# Homo sapiens IGKV3-15 (Immunoglobulin kappa variable 3-15)

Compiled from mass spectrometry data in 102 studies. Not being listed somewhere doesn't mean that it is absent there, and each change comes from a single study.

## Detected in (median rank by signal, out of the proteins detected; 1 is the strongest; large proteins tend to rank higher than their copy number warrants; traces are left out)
melanoma tumor; no. 74 of 2700 (1 study)
lung adenocarcinoma; no. 150 of 4800 (2 studies, 19 to 280)
bile; no. 110 of 2000 (2 studies, 110 to 120)
dermal interstitial fluid; no. 77 of 900 (1 study)
colon goblet cells; no. 220 of 6800 (1 study)
kidney tubules; no. 190 of 5000 (1 study)
blood plasma; no. 54 of 350 (27 studies, middle half 28 to 90)
saliva; no. 95 of 470 (5 studies, 38 to 270)
ovary; no. 230 of 2300 (1 study)
femoral artery; no. 350 of 3600 (1 study)
urine; no. 220 of 1300 (4 studies, 29 to 660)
articular cartilage; no. 160 of 490 (1 study)
sputum; no. 200 of 700 (2 studies, 170 to 230)
blood plasma (Homo sapiens with Severe acute respiratory syndrome coronavirus 2); no. 130 of 290 (1 study)
placenta; no. 360 of 2000 (2 studies, 350 to 370)
kidney stone; no. 170 of 400 (1 study)
tear fluid and conjunctival cells; no. 300 of 1100 (1 study)
seminal vesicle; no. 420 of 1800 (1 study)
intestine; no. 650 of 2600 (1 study)
blood; no. 630 of 2100 (2 studies, 450 to 800)
thyroid; no. 630 of 2100 (2 studies, 550 to 720)
liver; no. 960 of 4700 (7 studies, 420 to 3100)
motor cortex; no. 790 of 3000 (1 study)
skeletal muscle; no. 850 of 3000 (5 studies, 490 to 1800)
breast; no. 1200 of 5900 (1 study)
right atrial appendage; no. 1000 of 3900 (1 study)
ovarian carcinoma; no. 1100 of 4400 (1 study)
left ventricle myocardium; no. 540 of 800 (1 study)
skin; no. 1100 of 3100 (4 studies, 150 to 2200)
adrenal gland; no. 1700 of 6900 (2 studies, 220 to 3300)
lung; no. 1100 of 2500 (3 studies, 240 to 1200)
pancreas; no. 1900 of 6200 (3 studies, 870 to 2600)
heart left ventricle; no. 1900 of 4300 (2 studies, 1200 to 2500)
spleen; no. 1700 of 3200 (1 study)
pancreatic islets; no. 2800 of 6900 (1 study)
colorectal tumor; no. 2200 of 4000 (1 study)
exocrine pancreas; no. 2900 of 6700 (1 study)
naive T cells; no. 3600 of 5400 (1 study)
brain; no. 4400 of 6300 (1 study)

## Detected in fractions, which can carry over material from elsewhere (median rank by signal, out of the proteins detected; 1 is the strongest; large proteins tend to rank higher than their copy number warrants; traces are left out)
blood plasma, extracellular vesicles; no. 60 of 820 (8 studies, middle half 25 to 150)
bone marrow, extracellular vesicles; no. 87 of 950 (1 study)
amniotic fluid, extracellular vesicles; no. 310 of 4100 (2 studies, 140 to 480)
ascites, extracellular vesicles; no. 250 of 2400 (2 studies, 140 to 360)
lung, soluble fraction; no. 300 of 2300 (1 study)
lung, extracellular vesicles; no. 520 of 1800 (1 study)

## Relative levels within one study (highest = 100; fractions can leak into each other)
fractions of blood plasma: whole 100, extracellular vesicles 62, depleted of abundant proteins 1

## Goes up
COPD patients vs healthy controls [extracellular vesicles isolated by size-exclusion chromatography from bronchoalveolar lavage fluid of adults]: 3-fold (n=11)
primary ciliary dyskinesia vs cystic fibrosis before therapy [sputum of adults and adolescents]: 1.6-fold (n=29)
CKD stage 5 vs healthy controls [urine of adult people]: 2.5-fold (n=6)
Crohn's disease vs healthy controls [urine of human adults]: 4.2-fold (n=50)

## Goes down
1% blood spike-in vs no blood [cerebrospinal fluid from human donors]: 3.1-fold (n=4)
abrocitinib 4 weeks vs before treatment, lesional skin [skin tape strips from adults with moderate-to-severe atopic dermatitis, abrocitinib arm]: 2.3-fold (n=11)

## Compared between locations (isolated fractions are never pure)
EV-rich SEC fraction vs bulk protein SEC fraction [Homo sapiens ascites]: 16-fold lower (n=12)